# Arginyl-tyrosine

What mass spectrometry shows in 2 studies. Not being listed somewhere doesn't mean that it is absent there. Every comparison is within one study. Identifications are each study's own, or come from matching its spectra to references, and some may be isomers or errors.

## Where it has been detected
* A549 cells (Homo sapiens)	1 study
* A549 cells (Homo sapiens with Rickettsia parkeri)	1 study
* liver (Mus musculus)	1 study

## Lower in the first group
* human A549 cells; Rickettsia parkeri infection (4 days) vs mock-infected: 1.7-fold (n=5)
* liver of adult mice; intermittent fasting vs ad libitum feeding, in wild-type mice: 2-fold (n=4)